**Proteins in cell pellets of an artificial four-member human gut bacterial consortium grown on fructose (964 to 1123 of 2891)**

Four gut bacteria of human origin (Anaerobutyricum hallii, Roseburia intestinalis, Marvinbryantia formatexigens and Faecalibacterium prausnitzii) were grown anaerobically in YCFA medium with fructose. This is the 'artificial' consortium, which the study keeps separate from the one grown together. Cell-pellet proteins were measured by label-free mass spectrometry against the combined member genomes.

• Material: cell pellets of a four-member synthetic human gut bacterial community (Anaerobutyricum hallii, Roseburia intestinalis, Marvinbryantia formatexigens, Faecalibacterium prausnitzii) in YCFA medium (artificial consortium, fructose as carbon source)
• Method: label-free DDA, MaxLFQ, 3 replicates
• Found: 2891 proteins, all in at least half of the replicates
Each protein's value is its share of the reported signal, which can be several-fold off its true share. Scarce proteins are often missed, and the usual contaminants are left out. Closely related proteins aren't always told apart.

| id | protein name | organism | abundance (ppm) | seen in |
| --- | --- | --- | --- | --- |
| WP_006856425.1 | shikimate dehydrogenase | Roseburia intestinalis | 140 | 3/3 |
| WP_005934810.1 | DNA-3-methyladenine glycosylase I | Faecalibacterium prausnitzii | 140 | 3/3 |
| WP_006857008.1 | nucleotide exchange factor GrpE | Roseburia intestinalis | 140 | 3/3 |
| CS3B02G186100.1 |  |  | 140 | 3/3 |
| EET61700.1 | ribosomal protein S16 | Marvinbryantia formatexigens | 140 | 3/3 |
| WP_035393566.1 | DeoR/GlpR transcriptional regulator | Faecalibacterium prausnitzii | 140 | 3/3 |
| WP_006858975.1 | hypothetical protein | Roseburia intestinalis | 140 | 3/3 |
| WP_006856637.1 | CDP-glucose 4,6-dehydratase | Roseburia intestinalis | 140 | 3/3 |
| WP_006855506.1 | bifunctional 4-hydroxy-2-oxoglutarate aldolase/2-dehydro-3-deoxy-phosphogluconate aldolase | Roseburia intestinalis | 140 | 3/3 |
| WP_005934928.1 | KH domain-containing protein |  | 140 | 3/3 |
| WP_006855610.1 | phospho-sugar mutase | Roseburia intestinalis | 140 | 3/3 |
| EET59545.1 | B12 binding domain protein | Marvinbryantia formatexigens | 140 | 3/3 |
| WP_005934221.1 | tRNA guanosine(34) transglycosylase Tgt | Faecalibacterium prausnitzii | 140 | 3/3 |
| WP_035394619.1 | lysozyme M1 (1,4-beta-N-acetylmuramidase) | Faecalibacterium prausnitzii | 140 | 3/3 |
| WP_005930078.1 | 16S rRNA (guanine(966)-N(2))-methyltransferase RsmD | Faecalibacterium prausnitzii | 140 | 3/3 |
| WP_005344954.1 | 30S ribosomal protein S7 | Anaerobutyricum hallii | 140 | 3/3 |
| WP_035394473.1 | alpha-glucosidase | Faecalibacterium prausnitzii | 140 | 3/3 |
| WP_005934912.1 | 50S ribosomal protein L29 | Faecalibacterium prausnitzii | 140 | 3/3 |
| EET60109.1 | ribosomal protein S3 | Marvinbryantia formatexigens | 140 | 3/3 |
| WP_021907829.1 | 50S ribosomal protein L2 | Anaerobutyricum hallii | 140 | 3/3 |
| WP_006855254.1 | galactose mutarotase | Roseburia intestinalis | 140 | 3/3 |
| WP_006857197.1 | Fe-S cluster assembly scaffold protein NifU | Roseburia intestinalis | 140 | 3/3 |
| WP_006858828.1 | anaerobic ribonucleoside-triphosphate reductase | Roseburia intestinalis | 140 | 3/3 |
| EET58569.1 | ABC transporter, substrate-binding protein, family 3 | Marvinbryantia formatexigens | 140 | 3/3 |
| WP_006858156.1 | phosphoribosylformylglycinamidine synthase | Roseburia intestinalis | 140 | 3/3 |
| EET59382.1 | aldose 1-epimerase | Marvinbryantia formatexigens | 130 | 3/3 |
| WP_005929155.1 | YidC/Oxa1 family membrane protein insertase | Faecalibacterium prausnitzii | 130 | 3/3 |
| WP_006858989.1 | SufD family Fe-S cluster assembly protein | Roseburia intestinalis | 130 | 3/3 |
| WP_099357235.1 | pyridoxamine kinase | Faecalibacterium prausnitzii | 130 | 3/3 |
| WP_134523325.1 | DegV family protein | Roseburia intestinalis | 130 | 3/3 |
| WP_096239083.1 | class II fructose-1,6-bisphosphate aldolase | Anaerobutyricum hallii | 130 | 2/3 |
| WP_006856009.1 | 5-dehydro-4-deoxy-D-glucuronate isomerase | Roseburia intestinalis | 130 | 3/3 |
| WP_006857773.1 | F0F1 ATP synthase subunit alpha |  | 130 | 3/3 |
| WP_006856006.1 | sporulation protein YtfJ | Roseburia intestinalis | 130 | 3/3 |
| WP_015560506.1 | phenylalanine--tRNA ligase subunit alpha |  | 130 | 3/3 |
| WP_005932123.1 | glutamine--fructose-6-phosphate transaminase (isomerizing) | Faecalibacterium prausnitzii | 130 | 3/3 |
| WP_005930969.1 | phenylalanine--tRNA ligase subunit beta | Faecalibacterium prausnitzii | 130 | 3/3 |
| WP_006858169.1 | alanine--glyoxylate aminotransferase family protein | Roseburia intestinalis | 130 | 3/3 |
| WP_006856440.1 | ATP-dependent Clp protease ATP-binding subunit | Roseburia intestinalis | 130 | 3/3 |
| WP_005929188.1 | HAD family hydrolase | Faecalibacterium prausnitzii | 130 | 3/3 |
| WP_021908065.1 | 30S ribosomal protein S13 |  | 130 | 3/3 |
| WP_099357203.1 | penicillin-binding protein | Faecalibacterium prausnitzii | 130 | 3/3 |
| WP_006856045.1 | oligoendopeptidase F | Roseburia intestinalis | 130 | 3/3 |
| WP_006856684.1 | hypothetical protein | Roseburia intestinalis | 130 | 3/3 |
| WP_006856302.1 | proline--tRNA ligase | Roseburia intestinalis | 130 | 3/3 |
| WP_006855265.1 | ATP synthase F1 subunit delta | Roseburia intestinalis | 130 | 3/3 |
| WP_035393258.1 | putative manganese-dependent inorganic diphosphatase | Faecalibacterium prausnitzii | 130 | 3/3 |
| WP_015520213.1 | aspartate--ammonia ligase |  | 130 | 3/3 |
| WP_006856062.1 | hypothetical protein | Roseburia intestinalis | 130 | 3/3 |
| WP_006856648.1 | ABC transporter ATP-binding protein | Roseburia intestinalis | 130 | 3/3 |
| WP_006855729.1 | transcription termination/antitermination factor NusG |  | 130 | 3/3 |
| WP_006857484.1 | flagellar motor switch protein FliM |  | 130 | 3/3 |
| WP_006858268.1 | hypothetical protein | Roseburia intestinalis | 130 | 3/3 |
| WP_006858271.1 | extracellular solute-binding protein | Roseburia intestinalis | 130 | 3/3 |
| WP_005933151.1 | GntR family transcriptional regulator | Faecalibacterium prausnitzii | 130 | 3/3 |
| EET62963.1 | trigger factor | Marvinbryantia formatexigens | 130 | 3/3 |
| WP_006857790.1 | YidC/Oxa1 family membrane protein insertase | Roseburia intestinalis | 130 | 3/3 |
| WP_006856193.1 | purine-nucleoside phosphorylase | Roseburia intestinalis | 130 | 3/3 |
| WP_006855661.1 | HDOD domain-containing protein | Roseburia intestinalis | 130 | 3/3 |
| EET58655.1 | peptidyl-prolyl cis-trans isomerase, cyclophilin-type | Marvinbryantia formatexigens | 130 | 3/3 |
| WP_005934842.1 | amylosucrase | Faecalibacterium prausnitzii | 130 | 3/3 |
| WP_005932885.1 | YhbY family RNA-binding protein |  | 130 | 3/3 |
| WP_006858556.1 | aminopeptidase P family protein | Roseburia intestinalis | 130 | 3/3 |
| WP_005936151.1 | deoxynucleoside kinase | Faecalibacterium prausnitzii | 130 | 3/3 |
| WP_005930955.1 | transglutaminase domain-containing protein | Faecalibacterium prausnitzii | 130 | 3/3 |
| WP_006858263.1 | UDP-glucose--hexose-1-phosphate uridylyltransferase | Roseburia intestinalis | 130 | 3/3 |
| WP_006856178.1 | hypothetical protein |  | 130 | 3/3 |
| WP_005930465.1 | 2-hydroxyglutaryl-CoA dehydratase | Faecalibacterium prausnitzii | 120 | 3/3 |
| EET58207.1 | ribosomal protein S15 | Marvinbryantia formatexigens | 120 | 3/3 |
| EET62165.1 | methionine adenosyltransferase | Marvinbryantia formatexigens | 120 | 3/3 |
| WP_005932884.1 | RdgB/HAM1 family non-canonical purine NTP pyrophosphatase | Faecalibacterium prausnitzii | 120 | 3/3 |
| WP_134523479.1 | nitrous oxidase accessory protein | Roseburia intestinalis | 120 | 3/3 |
| WP_006856709.1 | preprotein translocase subunit SecA | Roseburia intestinalis | 120 | 3/3 |
| WP_005929481.1 | glycerophosphodiester phosphodiesterase | Faecalibacterium prausnitzii | 120 | 3/3 |
| WP_005931305.1 | UDP-N-acetylmuramate--L-alanine ligase | Faecalibacterium prausnitzii | 120 | 3/3 |
| WP_005350607.1 | phosphoglycerate kinase |  | 120 | 3/3 |
| WP_006855338.1 | type III pantothenate kinase | Roseburia intestinalis | 120 | 3/3 |
| WP_015520185.1 | 3-isopropylmalate dehydrogenase |  | 120 | 3/3 |
| WP_005931509.1 | tRNA (adenosine(37)-N6)-threonylcarbamoyltransferase complex dimerization subunit type 1 TsaB | Faecalibacterium prausnitzii | 120 | 3/3 |
| EET61925.1 | translation initiation factor IF-3 | Marvinbryantia formatexigens | 120 | 3/3 |
| WP_005934915.1 | 30S ribosomal protein S19 |  | 120 | 3/3 |
| WP_005931163.1 | tRNA (adenosine(37)-N6)-threonylcarbamoyltransferase complex transferase subunit TsaD | Faecalibacterium prausnitzii | 120 | 2/3 |
| WP_035395013.1 | UDP-N-acetylglucosamine 1-carboxyvinyltransferase | Faecalibacterium prausnitzii | 120 | 3/3 |
| WP_006856200.1 | carbohydrate ABC transporter permease | Roseburia intestinalis | 120 | 3/3 |
| WP_006856087.1 |  | Roseburia intestinalis | 120 | 3/3 |
| EET58155.1 | Biotin-requiring enzyme, partial | Marvinbryantia formatexigens | 120 | 3/3 |
| WP_006858755.1 | leucine--tRNA ligase | Roseburia intestinalis | 120 | 3/3 |
| EET59614.1 | deoxyribose-phosphate aldolase | Marvinbryantia formatexigens | 120 | 3/3 |
| WP_005928869.1 | N-acetyl-gamma-glutamyl-phosphate reductase | Faecalibacterium prausnitzii | 120 | 3/3 |
| WP_015560421.1 | ferrous iron transport protein A | Roseburia intestinalis | 120 | 2/3 |
| WP_006858543.1 | ribonuclease III | Roseburia intestinalis | 120 | 2/3 |
| WP_044922584.1 | 50S ribosomal protein L24 |  | 120 | 3/3 |
| WP_006855388.1 | 1,4-alpha-glucan branching protein GlgB | Roseburia intestinalis | 120 | 3/3 |
| EET60124.1 | adenylate kinase | Marvinbryantia formatexigens | 120 | 3/3 |
| WP_005933125.1 | ribosome maturation factor RimP | Faecalibacterium prausnitzii | 120 | 3/3 |
| WP_005933373.1 | RluA family pseudouridine synthase | Faecalibacterium prausnitzii | 120 | 3/3 |
| WP_006855360.1 | undecaprenyldiphospho-muramoylpentapeptide beta-N-acetylglucosaminyltransferase | Roseburia intestinalis | 120 | 3/3 |
| WP_006857850.1 | preprotein translocase subunit SecY | Roseburia intestinalis | 120 | 3/3 |
| EET62672.1 | 3-oxoacyl-[acyl-carrier-protein] reductase | Marvinbryantia formatexigens | 120 | 3/3 |
| EET59121.1 | ABC transporter, solute-binding protein | Marvinbryantia formatexigens | 120 | 3/3 |
| WP_134523033.1 | C69 family dipeptidase | Roseburia intestinalis | 120 | 3/3 |
| WP_117533782.1 | ECF transporter S component | Faecalibacterium prausnitzii | 120 | 3/3 |
| WP_096241399.1 | 6,7-dimethyl-8-ribityllumazine synthase | Anaerobutyricum hallii | 120 | 2/3 |
| WP_021907834.1 | 50S ribosomal protein L5 |  | 120 | 3/3 |
| WP_006856931.1 | M3 family oligoendopeptidase | Roseburia intestinalis | 120 | 3/3 |
| WP_005932642.1 | esterase family protein | Faecalibacterium prausnitzii | 120 | 3/3 |
| WP_006857845.1 | 30S ribosomal protein S11 |  | 120 | 3/3 |
| WP_035393512.1 | C40 family peptidase | Faecalibacterium prausnitzii | 120 | 3/3 |
| WP_005931599.1 | YbaB/EbfC family nucleoid-associated protein | Faecalibacterium prausnitzii | 120 | 3/3 |
| EET62674.1 | putative acetyl-CoA carboxylase, biotin carboxyl carrier protein | Marvinbryantia formatexigens | 120 | 3/3 |
| WP_005932162.1 | HlyD family efflux transporter periplasmic adaptor subunit | Faecalibacterium prausnitzii | 120 | 3/3 |
| WP_005933447.1 | nucleoside kinase | Faecalibacterium prausnitzii | 120 | 3/3 |
| WP_118487988.1 | glycogen synthase GlgA | Roseburia intestinalis | 120 | 3/3 |
| WP_006856280.1 | septation protein SpoVG | Roseburia intestinalis | 120 | 3/3 |
| WP_005930278.1 | ATP synthase F0 subunit C |  | 120 | 3/3 |
| WP_097773098.1 | ParB/RepB/Spo0J family partition protein | Faecalibacterium prausnitzii | 120 | 3/3 |
| EET61672.1 | CO dehydrogenase/acetyl-CoA synthase delta subunit | Marvinbryantia formatexigens | 120 | 3/3 |
| WP_044998687.1 | 4-alpha-glucanotransferase | Roseburia intestinalis | 120 | 3/3 |
| WP_005934879.1 | aspartate--ammonia ligase | Faecalibacterium prausnitzii | 120 | 3/3 |
| WP_006856319.1 | hypoxanthine phosphoribosyltransferase | Roseburia intestinalis | 120 | 3/3 |
| WP_096241125.1 | 50S ribosomal protein L6 | Anaerobutyricum hallii | 120 | 2/3 |
| WP_006858552.1 | PFL family protein | Roseburia intestinalis | 120 | 3/3 |
| WP_005935290.1 | large conductance mechanosensitive channel protein MscL | Faecalibacterium prausnitzii | 120 | 2/3 |
| EET58929.1 | hypothetical protein BRYFOR_09035 | Marvinbryantia formatexigens | 120 | 3/3 |
| EET60968.1 | dipeptidase PepV | Marvinbryantia formatexigens | 120 | 3/3 |
| WP_006858586.1 | nicotinate phosphoribosyltransferase | Roseburia intestinalis | 110 | 3/3 |
| WP_096241254.1 | formate C-acetyltransferase | Anaerobutyricum hallii | 110 | 3/3 |
| WP_097772525.1 | 30S ribosome-binding factor RbfA | Faecalibacterium prausnitzii | 110 | 3/3 |
| EET61654.1 | hydrolyase, tartrate beta subunit/fumarate domain protein, Fe-S type | Marvinbryantia formatexigens | 110 | 3/3 |
| WP_005932019.1 | hypothetical protein | Faecalibacterium prausnitzii | 110 | 3/3 |
| WP_035394006.1 | Zn-dependent alcohol dehydrogenase | Faecalibacterium prausnitzii | 110 | 3/3 |
| WP_005931780.1 | acyl--CoA ligase | Faecalibacterium prausnitzii | 110 | 3/3 |
| WP_006857746.1 | response regulator transcription factor | Roseburia intestinalis | 110 | 3/3 |
| WP_044998451.1 | response regulator transcription factor | Roseburia intestinalis | 110 | 3/3 |
| WP_005929339.1 | ornithine carbamoyltransferase | Faecalibacterium prausnitzii | 110 | 3/3 |
| WP_015561166.1 | HPr family phosphocarrier protein | Roseburia intestinalis | 110 | 3/3 |
| WP_006855852.1 | glycosyltransferase family 2 protein | Roseburia intestinalis | 110 | 3/3 |
| WP_005934708.1 | diguanylate cyclase | Faecalibacterium prausnitzii | 110 | 3/3 |
| WP_005932955.1 | aminoglycoside phosphotransferase family protein | Faecalibacterium prausnitzii | 110 | 3/3 |
| EET59797.1 | hypothetical protein BRYFOR_08171 | Marvinbryantia formatexigens | 110 | 3/3 |
| WP_015561452.1 | transketolase family protein | Roseburia intestinalis | 110 | 3/3 |
| WP_005934470.1 | MBL fold metallo-hydrolase | Faecalibacterium prausnitzii | 110 | 2/3 |
| EET61060.1 | hypothetical protein BRYFOR_07128 | Marvinbryantia formatexigens | 110 | 3/3 |
| WP_005932370.1 | nitroreductase | Faecalibacterium prausnitzii | 110 | 3/3 |
| WP_006857393.1 | methyl-accepting chemotaxis protein | Roseburia intestinalis | 110 | 3/3 |
| WP_006857923.1 | HPr family phosphocarrier protein |  | 110 | 3/3 |
| WP_006856641.1 | methyltransferase domain-containing protein | Roseburia intestinalis | 110 | 3/3 |
| WP_006857690.1 | arginine--tRNA ligase | Roseburia intestinalis | 110 | 3/3 |
| EET62669.1 | acyl carrier protein | Marvinbryantia formatexigens | 110 | 3/3 |
| WP_015560247.1 | GNAT family N-acetyltransferase | Roseburia intestinalis | 110 | 3/3 |
| WP_006856315.1 | glyceraldehyde 3-phosphate reductase | Roseburia intestinalis | 110 | 3/3 |
| WP_006859076.1 | ribosome biogenesis GTPase Der | Roseburia intestinalis | 110 | 3/3 |
| WP_005929178.1 | ParA family protein | Faecalibacterium prausnitzii | 110 | 3/3 |
| WP_015522243.1 | Mrp/NBP35 family ATP-binding protein | Roseburia intestinalis | 110 | 3/3 |
| WP_005930258.1 | ATP synthase F1 subunit epsilon | Faecalibacterium prausnitzii | 110 | 3/3 |
| WP_006856339.1 | SseB family protein | Roseburia intestinalis | 110 | 3/3 |
| WP_035394617.1 | RICIN domain-containing protein | Faecalibacterium prausnitzii | 110 | 3/3 |
| WP_097770603.1 | PDZ domain-containing protein | Faecalibacterium prausnitzii | 110 | 3/3 |
| WP_005934583.1 | AbrB/MazE/SpoVT family DNA-binding domain-containing protein | Faecalibacterium prausnitzii | 110 | 3/3 |
| CS2D02G584400.2 |  |  | 110 | 3/3 |